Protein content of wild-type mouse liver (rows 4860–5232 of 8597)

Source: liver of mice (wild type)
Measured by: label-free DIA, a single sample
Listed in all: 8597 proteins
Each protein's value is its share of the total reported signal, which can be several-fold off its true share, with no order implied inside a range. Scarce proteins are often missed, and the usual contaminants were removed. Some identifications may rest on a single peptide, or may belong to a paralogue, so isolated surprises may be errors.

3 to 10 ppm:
Abhd5 (1-acylglycerol-3-phosphate O-acyltransferase ABHD5); Abi3 (ABI gene family member 3); Acnat2 (Acyl-coenzyme A amino acid N-acyltransferase 2); Acot11 (Acyl-coenzyme A thioesterase 11); Adap2 (Arf-GAP with dual PH domain-containing protein 2); Ahr (Aryl hydrocarbon receptor); Akap9 (A-kinase anchor protein 9); Aldoc (Fructose-bisphosphate aldolase C); Alg10b (Dol-P-Glc:Glc(2)Man(9)GlcNAc(2)-PP-Dol alpha-1,2-glucosyltransferase); Alkbh5 (RNA demethylase ALKBH5); Anapc1 (Anaphase-promoting complex subunit 1); Anapc4 (Anaphase-promoting complex subunit 4); Ank1 (Ankyrin-1); Ano6 (Anoctamin-6); Ap4e1 (AP-4 complex subunit epsilon-1); Ap5m1 (AP-5 complex subunit mu-1); Apbb1ip (Amyloid beta A4 precursor protein-binding family B member 1-interacting protein); Arhgap5 (Rho GTPase-activating protein 5); Arln (Sarcoplasmic/endoplasmic reticulum calcium ATPase regulator ARLN); Arxes1/Arxes2 (Adipocyte-related X-chromosome expressed sequence 1); Atp9b (Probable phospholipid-transporting ATPase IIB); B3galt5 (Beta-1,3-galactosyltransferase 5); Baz1b (Tyrosine-protein kinase BAZ1B); Bckdk (Branched-chain alpha-ketoacid dehydrogenase kinase); Becn1 (Beclin-1); Bin2 (Bridging integrator 2); Bin3 (Bridging integrator 3).
Brd4 (Bromodomain-containing protein 4); Brix1 (Ribosome biogenesis protein BRX1 homolog); C1galt1c1 (C1GALT1-specific chaperone 1); C1qtnf3 (Complement C1q tumor necrosis factor-related protein 3); C9orf40 (Uncharacterized protein C9orf40 homolog); C9orf85 (Uncharacterized protein C9orf85 homolog); Caskin2 (Caskin-2); Ccdc88b (Coiled-coil domain-containing protein 88B); Ccm2 (Cerebral cavernous malformations protein 2 homolog); Ccny (Cyclin-Y); Cd300lg (CMRF35-like molecule 9); Cd93 (Complement component C1q receptor); Cdc23 (Cell division cycle protein 23 homolog); Cdk2ap1 (Cyclin-dependent kinase 2-associated protein 1); Cdk7 (Cyclin-dependent kinase 7); Cers6 (Ceramide synthase 6); Chuk (Inhibitor of nuclear factor kappa-B kinase subunit alpha); Clptm1l (Lipid scramblase CLPTM1L); Cmtm6 (CKLF-like MARVEL transmembrane domain-containing protein 6); Cnot7 (CCR4-NOT transcription complex subunit 7); Col20a1 (Collagen alpha-1(XX) chain); Cpsf4 (Cleavage and polyadenylation specificity factor subunit 4); Cry1 (Cryptochrome-1); Cryzl1 (Quinone oxidoreductase-like protein 1); Csnk1g2 (Casein kinase I isoform gamma-2); Ctu2 (Cytoplasmic tRNA 2-thiolation protein 2); Cuedc1 (CUE domain-containing protein 1).
Cyb5d2 (Neuferricin); Cyba (Cytochrome b-245 light chain); Cyp2j6 (Cytochrome P450 2J6); Daxx (Death domain-associated protein 6); Dbr1 (Lariat debranching enzyme); Dcaf7 (DDB1- and CUL4-associated factor 7); Dctpp1 (dCTP pyrophosphatase 1); Ddhd1 (Phospholipase DDHD1); Dgkd (Diacylglycerol kinase delta); Dicer1 (Endoribonuclease Dicer); Dio1 (Type I iodothyronine deiodinase); Dlg2 (Disks large homolog 2); Dnajc6 (Auxilin); Dohh (Deoxyhypusine hydroxylase); Dpf3 (Zinc finger protein DPF3); Dtnb (Dystrobrevin beta); Dvl2 (Segment polarity protein dishevelled homolog DVL-2); Edem2 (ER degradation-enhancing alpha-mannosidase-like protein 2); Eed (Polycomb protein EED); Emp3 (Epithelial membrane protein 3); Enpp5 (Ectonucleotide pyrophosphatase/phosphodiesterase family member 5); Eps8l3 (Epidermal growth factor receptor kinase substrate 8-like protein 3); Exoc2 (Exocyst complex component 2); Exosc10 (Exosome complex component 10); Ezh2 (Histone-lysine N-methyltransferase EZH2); Fbln1 (Fibulin-1); Fcgr4 (Low affinity immunoglobulin gamma Fc region receptor III-A).
Fkbp10 (Peptidyl-prolyl cis-trans isomerase FKBP10); Flcn (Folliculin); Fndc3b (Fibronectin type III domain-containing protein 3B); Frem2 (FRAS1-related extracellular matrix protein 2); Fyn (Tyrosine-protein kinase Fyn); G6pc3 (Glucose-6-phosphatase 3); Galnt7 (N-acetylgalactosaminyltransferase 7); Ganc (Neutral alpha-glucosidase C); Gba2 (Non-lysosomal glucosylceramidase); Gbp5 (Guanylate-binding protein 5); Gca (Grancalcin); Gemin6 (Gem-associated protein 6); Ghdc (GH3 domain-containing protein); Gimd1 (GTPase IMAP family member GIMD1); Gipc1 (PDZ domain-containing protein GIPC1); Gng10 (Guanine nucleotide-binding protein G(I)/G(S)/G(O) subunit gamma-10); Gpc4 (Glypican-4); Gpcpd1 (Glycerophosphocholine phosphodiesterase GPCPD1); Gpn1 (GPN-loop GTPase 1); Gprc5c (G-protein coupled receptor family C group 5 member C); Gramd1c (Protein Aster-C); Gtf2e2 (General transcription factor IIE subunit 2); Gtf3c1 (General transcription factor 3C polypeptide 1); Gtf3c2 (General transcription factor 3C polypeptide 2); Hcar2 (Hydroxycarboxylic acid receptor 2); Hdac5 (Histone deacetylase 5); Herc6 (E3 ISG15--protein ligase Herc6).
Herpud2 (Homocysteine-responsive endoplasmic reticulum-resident ubiquitin-like domain member 2 protein); Hgh1 (Protein HGH1 homolog); Higd2a (HIG1 domain family member 2A); Hnf1a (Hepatocyte nuclear factor 1-alpha); Homer2 (Homer protein homolog 2); Hs2st1 (Heparan sulfate 2-O-sulfotransferase 1); Hycc2 (Hyccin 2); Icam2 (Intercellular adhesion molecule 2); Icmt (Protein-S-isoprenylcysteine O-methyltransferase); Ifi205a (Interferon-activable protein 205-A); Ighm (Immunoglobulin heavy constant mu); Immp2l (Mitochondrial inner membrane protease subunit 2); Impdh1 (Inosine-5'-monophosphate dehydrogenase 1); Inava (Innate immunity activator protein); Inf2 (Inverted formin-2); Inhbc (Inhibin beta C chain); Inpp4b (Type II inositol 3,4-bisphosphate 4-phosphatase); Inpp5b (Type II inositol 1,4,5-trisphosphate 5-phosphatase); Ints10 (Integrator complex subunit 10); Ints11 (Integrator complex subunit 11); IntS13 (Integrator complex subunit 13); Ints7 (Integrator complex subunit 7); Ints9 (Integrator complex subunit 9); Ipo8 (Importin-8); Iqsec1 (IQ motif and SEC7 domain-containing protein 1); Itih3 (Inter-alpha-trypsin inhibitor heavy chain H3); Itpkc (Inositol-trisphosphate 3-kinase C).
Iws1 (Protein IWS1 homolog); Jpt1 (Jupiter microtubule associated homolog 1); Kat8 (Histone acetyltransferase KAT8); Kcnc2/Kcnc3/Kcnc4 (Voltage-gated potassium channel KCNC2); Kdm6a (Lysine-specific demethylase 6A); Kiaa1671 (Uncharacterized protein KIAA1671); Kif2a (Kinesin-like protein KIF2A); Klc2 (Kinesin light chain 2); Klhl31 (Kelch-like protein 31); Kpna2 (Importin subunit alpha-1); Kptn (KICSTOR complex protein kaptin); Kri1 (Protein KRI1 homolog); Larp7 (La-related protein 7); Lbp (Lipopolysaccharide-binding protein); Ldlrap1 (Low density lipoprotein receptor adapter protein 1); Lgals8 (Galectin-8); Lias (Lipoyl synthase, mitochondrial); Limd1 (LIM domain-containing protein 1); Llgl2 (LLGL scribble cell polarity complex component 2); Lrrc8a (Volume-regulated anion channel subunit LRRC8A); Lxn (Latexin); Ly75 (Lymphocyte antigen 75); Lypla2 (Acyl-protein thioesterase 2); Map2k5 (Dual specificity mitogen-activated protein kinase kinase 5); Map2k6 (Dual specificity mitogen-activated protein kinase kinase 6); Map3k4 (Mitogen-activated protein kinase kinase kinase 4); Mapkapk5 (MAP kinase-activated protein kinase 5).
Mark3 (MAP/microtubule affinity-regulating kinase 3); Mars2 (Methionine--tRNA ligase, mitochondrial); Mcm5 (DNA replication licensing factor MCM5); Mcmbp (Mini-chromosome maintenance complex-binding protein); Mcur1 (Mitochondrial calcium uniporter regulator 1); Met (Hepatocyte growth factor receptor); Mettl1 (tRNA (guanine-N(7)-)-methyltransferase); Mfsd1 (Lysosomal dipeptide transporter MFSD1); Mfsd3 (Major facilitator superfamily domain-containing protein 3); Mios (GATOR2 complex protein MIOS); Mphosph8 (M-phase phosphoprotein 8); Msh2 (DNA mismatch repair protein Msh2); Mta1 (Metastasis-associated protein MTA1); Mtf2 (Metal-response element-binding transcription factor 2); Mtmr1 (Phosphatidylinositol-3-phosphate phosphatase MTMR1); Mvb12a (Multivesicular body subunit 12A); Mxra8 (Matrix remodeling-associated protein 8); Myom1 (Myomesin-1); Naa30 (N-alpha-acetyltransferase 30); Naaa (N-acylethanolamine-hydrolyzing acid amidase); Ncbp3 (Nuclear cap-binding protein subunit 3); Nde1 (Nuclear distribution protein nudE homolog 1); Necap2 (Adaptin ear-binding coat-associated protein 2); Nelfe (Negative elongation factor E); Ngfr (Tumor necrosis factor receptor superfamily member 16); Nhlrc1 (E3 ubiquitin-protein ligase NHLRC1); Niban2 (Protein Niban 2).
Nid2 (Nidogen-2); Nktr (NK-tumor recognition protein); Nme7 (Nucleoside diphosphate kinase homolog 7); Nob1 (RNA-binding protein NOB1); Nr1h4 (Bile acid receptor); Nrap (Nebulin-related-anchoring protein); Nrxn1 (Neurexin-1-beta); Ntmt1 (N-terminal Xaa-Pro-Lys N-methyltransferase 1); Nup133 (Nuclear pore complex protein Nup133); Nup188 (Nucleoporin NUP188); Nup88 (Nuclear pore complex protein Nup88); Oasl1 (2'-5'-oligoadenylate synthase-like protein 1); Ocln (Occludin); Osbpl2 (Oxysterol-binding protein-related protein 2); Osgepl1 (tRNA N6-adenosine threonylcarbamoyltransferase, mitochondrial); P01644 (Ig kappa chain V-V region HP R16.7); Paf1 (RNA polymerase II-associated factor 1 homolog); Pan3 (PAN2-PAN3 deadenylation complex subunit Pan3); Pard3 (Partitioning defective 3 homolog); Pcnt (Pericentrin); Pdpk1 (3-phosphoinositide-dependent protein kinase 1); Pdpr (Pyruvate dehydrogenase phosphatase regulatory subunit, mitochondrial); Pdzd8 (PDZ domain-containing protein 8); Pfkm (ATP-dependent 6-phosphofructokinase, muscle type); Phactr4 (Phosphatase and actin regulator 4); Phka1 (Phosphorylase b kinase regulatory subunit alpha, skeletal muscle isoform); Phldb2 (Pleckstrin homology-like domain family B member 2).
Pi4k2a (Phosphatidylinositol 4-kinase type 2-alpha); Pias2 (E3 SUMO-protein ligase PIAS2); Pigu (GPI-anchor transamidase component PIGU); Pigx (GPI alpha-1,4-mannosyltransferase I, stabilizing subunit); Pik3cb (Phosphatidylinositol 4,5-bisphosphate 3-kinase catalytic subunit beta isoform); Pla2g6 (85/88 kDa calcium-independent phospholipase A2); Plau (Urokinase-type plasminogen activator); Plpp1 (Phospholipid phosphatase 1); Plscr1 (Phospholipid scramblase 1); Plxnd1 (Plexin-D1); Pno1 (RNA-binding protein PNO1); Polr2i (DNA-directed RNA polymerase II subunit RPB9); Ppig (Peptidyl-prolyl cis-trans isomerase G); Ppm1h (Protein phosphatase 1H); Ppp1r37 (Protein phosphatase 1 regulatory subunit 37); Ppp1r9b (Neurabin-2); Ppp2r1b (Serine/threonine-protein phosphatase 2A 65 kDa regulatory subunit A beta isoform); Ppp4r1 (Serine/threonine-protein phosphatase 4 regulatory subunit 1); Ppp6r2 (Serine/threonine-protein phosphatase 6 regulatory subunit 2); Prg2 (Bone marrow proteoglycan); Prmt3 (Protein arginine N-methyltransferase 3); Prorp (Mitochondrial ribonuclease P catalytic subunit); Prpf3 (U4/U6 small nuclear ribonucleoprotein Prp3); Prxl2b (Prostamide/prostaglandin F synthase); Pspc1 (Paraspeckle component 1); Ptgfrn (Prostaglandin F2 receptor negative regulator); Ptk2b (Protein-tyrosine kinase 2-beta).
Ptk7 (Inactive tyrosine-protein kinase 7); Ptpn9 (Tyrosine-protein phosphatase non-receptor type 9); Ptprk (Receptor-type tyrosine-protein phosphatase kappa); Pum3 (Pumilio homolog 3); Pusl1 (tRNA pseudouridine synthase-like 1); Pxdn (Peroxidasin homolog); Pxk (PX domain-containing protein kinase-like protein); Q99KU6 (Bombesin receptor-activated protein C6orf89 homolog); Q9D937 (Uncharacterized protein C11orf98 homolog); Rab28 (Ras-related protein Rab-28); Rap2a (Ras-related protein Rap-2a); Rassf8 (Ras association domain-containing protein 8); Rbm12 (RNA-binding protein 12); Renbp (N-acylglucosamine 2-epimerase); Rhof (Rho-related GTP-binding protein RhoF); Ripor2 (Rho family-interacting cell polarization regulator 2); Rnaseh1 (Ribonuclease H1); Rnaseh2a (Ribonuclease H2 subunit A); Rnf123 (E3 ubiquitin-protein ligase RNF123); Rnf126 (E3 ubiquitin-protein ligase RNF126); Rnf128 (E3 ubiquitin-protein ligase RNF128); Rnf20 (E3 ubiquitin-protein ligase BRE1A); Rnf25 (E3 ubiquitin-protein ligase RNF25); Rpl32-ps (Putative large ribosomal subunit protein eL32'); Rps6kc1 (Ribosomal protein S6 kinase delta-1); Rrp12 (RRP12-like protein); Rrp9 (U3 small nucleolar RNA-interacting protein 2).
Rsad2 (S-adenosylmethionine-dependent nucleotide dehydratase RSAD2); Rtf1 (RNA polymerase-associated protein RTF1 homolog); Rwdd4 (RWD domain-containing protein 4); Sbno1 (Protein strawberry notch homolog 1); Sccpdh (Saccharopine dehydrogenase-like oxidoreductase); Scg2 (Secretogranin-2); Sdcbp (Syntenin-1); Sema4g (Semaphorin-4G); Serpina10 (Protein Z-dependent protease inhibitor); Setd2 (Histone-lysine N-methyltransferase SETD2); Sft2d3 (Vesicle transport protein SFT2C); Sgk3 (Serine/threonine-protein kinase Sgk3); Shank3 (SH3 and multiple ankyrin repeat domains protein 3); Sipa1l3 (Signal-induced proliferation-associated 1-like protein 3); Sirt4 (NAD-dependent protein lipoamidase sirtuin-4, mitochondrial); Slc12a9 (Solute carrier family 12 member 9); Slc22a23 (Solute carrier family 22 member 23); Slc23a1 (Solute carrier family 23 member 1); Slc26a6 (Solute carrier family 26 member 6); Slc43a1 (Large neutral amino acids transporter small subunit 3); Slc43a2 (Large neutral amino acids transporter small subunit 4); Slc7a6os (Probable RNA polymerase II nuclear localization protein SLC7A6OS); Slc9a9 (Sodium/hydrogen exchanger 9); Smc4 (Structural maintenance of chromosomes protein 4); Smim7 (Small integral membrane protein 7); Smim8 (Small integral membrane protein 8); Smyd5 (Protein-lysine N-trimethyltransferase SMYD5).
Snx21 (Sorting nexin-21); Spp2 (Secreted phosphoprotein 24); Sptlc1 (Serine palmitoyltransferase 1); Ssna1 (Microtubule nucleation factor SSNA1); Sspn (Sarcospan); Ssrp1 (FACT complex subunit SSRP1); St6galnac6 (Alpha-N-acetylgalactosaminide alpha-2,6-sialyltransferase 6); St7l (Suppressor of tumorigenicity 7 protein-like); Stk16 (Serine/threonine-protein kinase 16); Stk38l (Serine/threonine-protein kinase 38-like); Stk39 (STE20/SPS1-related proline-alanine-rich protein kinase); Strbp (Spermatid perinuclear RNA-binding protein); Sult1e1 (Sulfotransferase 1E1); Sumf1 (Formylglycine-generating enzyme); Sun1 (SUN domain-containing protein 1); Surf6 (Surfeit locus protein 6); Taf1a (TATA box-binding protein-associated factor RNA polymerase I subunit A); Taf7 (Transcription initiation factor TFIID subunit 7); Tarbp2 (RISC-loading complex subunit TARBP2); Tbc1d10a (TBC1 domain family member 10A); Tbc1d20 (TBC1 domain family member 20); Tbc1d4 (TBC1 domain family member 4); Tbce (Tubulin-specific chaperone E); Tbl1xr1 (F-box-like/WD repeat-containing protein TBL1XR1); Tcea3 (Transcription elongation factor A protein 3); Tfip11 (Tuftelin-interacting protein 11); Tle5 (TLE family member 5).
Tmem123 (Porimin); Tmem176b (Transmembrane protein 176B); Tmem230 (Transmembrane protein 230); Tmem267 (Transmembrane protein 267); Tmem30b (Cell cycle control protein 50B); Tmem38b (Trimeric intracellular cation channel type B); Tmem63b (Mechanosensitive cation channel TMEM63B); Tmem70 (Transmembrane protein 70, mitochondrial); Tmem87a (Transmembrane protein 87A); Tmx4 (Thioredoxin-related transmembrane protein 4); Tns2 (Tensin-2); Tob1 (Protein Tob1); Top3b (DNA topoisomerase 3-beta-1); Trappc2 (Trafficking protein particle complex subunit 2); Trmt2a (tRNA (uracil-5-)-methyltransferase homolog A); Trmu (Mitochondrial tRNA-specific 2-thiouridylase 1); Tspan14 (Tetraspanin-14); Tspan31 (Tetraspanin-31); Tut4 (Terminal uridylyltransferase 4); Tut7 (Terminal uridylyltransferase 7); Txndc11 (Thioredoxin domain-containing protein 11); Txnrd3 (Thioredoxin reductase 3); Ube2q1 (Ubiquitin-conjugating enzyme E2 Q1); Ubr3 (E3 ubiquitin-protein ligase UBR3); Ubr7 (Putative E3 ubiquitin-protein ligase UBR7); Ubxn7 (UBX domain-containing protein 7); Unc93b1 (Protein unc-93 homolog B1).
Upf2 (Regulator of nonsense transcripts 2); Uqcc5 (Ubiquinol-cytochrome c reductase complex assembly factor 5); Usp12 (Ubiquitin carboxyl-terminal hydrolase 12); Usp22 (Ubiquitin carboxyl-terminal hydrolase 22); Usp40 (Ubiquitin carboxyl-terminal hydrolase 40); Utp18 (U3 small nucleolar RNA-associated protein 18 homolog); Vps18 (Vacuolar protein sorting-associated protein 18 homolog); Vps37b (Vacuolar protein sorting-associated protein 37B); Vrk2 (Serine/threonine-protein kinase VRK2); Wapl (Wings apart-like protein homolog); Washc3 (WASH complex subunit 3); Wbp4 (WW domain-binding protein 4); Wdr41 (WD repeat-containing protein 41); Wdr48 (WD repeat-containing protein 48); Wdr7 (WD repeat-containing protein 7); Zc3h13 (Zinc finger CCCH domain-containing protein 13); Zc3h18 (Zinc finger CCCH domain-containing protein 18); Zer1 (Protein zer-1 homolog); Zfp36l2 (mRNA decay activator protein ZFP36L2); Zfyve21 (Zinc finger FYVE domain-containing protein 21); Znf804a (Zinc finger protein 804A); Zng1 (Zinc-regulated GTPase metalloprotein activator 1).